Tmprss2 (Transmembrane protease serine 2), Mus musculus [Q9JIQ8]

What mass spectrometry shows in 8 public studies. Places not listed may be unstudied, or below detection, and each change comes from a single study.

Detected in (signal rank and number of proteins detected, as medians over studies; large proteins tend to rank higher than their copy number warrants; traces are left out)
saliva: #1300 of 2200 (1 study)
pancreatic cancer cells: #3500 of 7100 (1 study)
colon epithelium (Mus musculus with Citrobacter rodentium): #3300 of 6300 (1 study)
colon epithelial cells: #4200 of 7300 (2 studies, 3300 to 5100)

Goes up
differentiated enterocyte-like state (Wnt inhibition with IWP-2) vs crypt-like state (Wnt stimulation with CHIR99021), in mini-gut organoids grown from mouse Lgr5+ intestinal stem cells in Matrigel: 3.3-fold (n=3)
differentiated (Wnt inhibition, IWP-2) vs crypt-like (Wnt stimulation, CHIR99021), in mini-gut organoids grown in Matrigel from mouse Lgr5+ intestinal stem cells: 3.4-fold (n=3)
liver-specific Uox knockout vs control, in kidney of mice with hepatocyte-specific Uox deletion and control mice: 2.5-fold (n=6)

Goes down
Tmed6 knockdown vs control, in mouse MIN6 pancreatic beta-cells: 1.5-fold (n=4)